## NCU04344 Translation initiation factor eIF2B subunit alpha, Neurospora crassa

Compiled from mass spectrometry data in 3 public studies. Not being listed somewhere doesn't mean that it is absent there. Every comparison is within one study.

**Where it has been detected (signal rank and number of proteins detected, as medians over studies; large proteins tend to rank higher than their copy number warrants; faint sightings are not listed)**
- cultured cells; no. 1100 of 3200 (2 studies, 760 to 1400)
- mycelium; no. 1300 of 3600 (1 study)
- conidia; no. 1700 of 3600 (1 study)